PP_0861 (Outer membrane ferric siderophore receptor) in Pseudomonas putida

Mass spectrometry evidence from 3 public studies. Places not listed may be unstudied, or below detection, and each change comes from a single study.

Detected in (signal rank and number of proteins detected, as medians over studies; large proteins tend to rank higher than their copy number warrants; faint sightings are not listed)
cultured cells  rank 1400 of 2900 (2 studies, 440 to 2400)

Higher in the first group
acetate-evolved clone vs parental strain, both grown in 100 mM acetate [genome-reduced Pseudomonas putida KT2440 SEM1.4 cells grown on acetate minimal medium]: quantified only in Evolved clone (n=4)
gacA E197K and fabB L77P double mutant vs parental strain, both grown in 100 mM acetate [genome-reduced Pseudomonas putida KT2440 SEM1.4 cells grown on acetate minimal medium]: quantified only in Double mutant (n=4)

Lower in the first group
50 uM PQQ vs DMSO, start-phase culture [Pseudomonas putida KT2440 cells]: 1.8x (n=4)